MPH1 (Protein MAINTENANCE OF PSII UNDER HIGH LIGHT 1) in Arabidopsis thaliana

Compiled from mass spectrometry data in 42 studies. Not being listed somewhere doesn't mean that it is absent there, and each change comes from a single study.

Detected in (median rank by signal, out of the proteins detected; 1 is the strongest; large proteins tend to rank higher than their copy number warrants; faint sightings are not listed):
- rosette | #500 of 4600 (2 studies, 300 to 700)
- leaf | #480 of 2500 (11 studies, middle half 370 to 640)
- shoot | #660 of 4100 (4 studies, 380 to 1900)
- seedling | #720 of 4100 (14 studies, middle half 620 to 1100)
- leaf epidermis | #880 of 3700 (1 study)
- leaf epidermis (Arabidopsis thaliana with Fusarium graminearum) | #960 of 3600 (1 study)
- whole plant | #1300 of 4600 (5 studies, 310 to 3400)

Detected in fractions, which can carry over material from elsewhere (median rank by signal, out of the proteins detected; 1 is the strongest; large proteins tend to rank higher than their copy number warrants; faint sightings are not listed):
- shoot, thylakoids | #75 of 2600 (1 study)
- leaf, thylakoid membranes | #93 of 1100 (3 studies, 79 to 140)
- leaf, chloroplasts | #140 of 1400 (1 study)

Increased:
- cold (5 °C, 7 days) at low light vs 20 °C at standard light, both with dexamethasone — leaves of hydroponically grown Arabidopsis thaliana plants carrying dexamethasone-inducible Agrobacterium ipt (DEX:IPT) — 3x
- cold (5 °C, 7 days) in the dark vs 20 °C at standard light, both with dexamethasone — leaves of hydroponically grown Arabidopsis thaliana plants carrying dexamethasone-inducible Agrobacterium ipt (DEX:IPT) — 2.6x
- 24 h white light vs 0 h (etiolated) — whole seedlings of Arabidopsis thaliana Col-0 grown 3 days in the dark — 3.2x (n=3)
- 48 h white light vs 0 h (etiolated) — whole seedlings of Arabidopsis thaliana Col-0 grown 3 days in the dark — 5.8x (n=3)
- 72 h white light vs 0 h (etiolated) — whole seedlings of Arabidopsis thaliana Col-0 grown 3 days in the dark — 6.3x (n=3)
- 96 h white light vs 0 h (etiolated) — whole seedlings of Arabidopsis thaliana Col-0 grown 3 days in the dark — 6.9x (n=3)

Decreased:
- iron deficiency vs control — rosette leaves of hydroponically grown Arabidopsis thaliana Col-0 plants — 1.6x (n=4)
- simultaneous copper and iron deficiency vs control — rosette leaves of hydroponically grown Arabidopsis thaliana Col-0 plants — 1.6x (n=4)
- pNHP1 line vs wild type — leaves of 28-day-old Arabidopsis thaliana plants — 1.7x (n=3)
- pNHP2 line vs wild type — leaves of 28-day-old Arabidopsis thaliana plants — 1.9x (n=3)
- 8 h high light vs normal light — leaves of 5-week-old Arabidopsis thaliana Col-0 plants — 1.8x (n=4)
- gun1-101 clpc1 double mutant (20 days) vs wild type (11 days) — seedlings of Arabidopsis thaliana Col-0 — 2.7x (n=3)
- 150 mM NaCl for 2 days vs untreated, in Col-0 — seedlings of Arabidopsis thaliana Col-0 — 2.5x (n=3)
- lincomycin vs untreated, in gun1-102 mutant — 6-day-old Arabidopsis thaliana gun1-102 mutant seedlings — quantified only in gun1 control (n=3)
- var1-1 mutant vs wild type, under cold stress at 12 °C — whole Arabidopsis thaliana plants — 7.2x (n=3)
- nitrogen starvation vs control with nitrogen — Arabidopsis thaliana Col-0 plants — 1.6x (n=4)